## Aminoacetone

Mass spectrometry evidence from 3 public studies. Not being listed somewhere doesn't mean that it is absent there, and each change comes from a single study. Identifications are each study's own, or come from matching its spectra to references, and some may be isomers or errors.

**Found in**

- whole animal (Caenorhabditis elegans)	1 study
- latex (Hevea brasiliensis)	1 study
- C2C12 myoblasts (Mus musculus)	1 study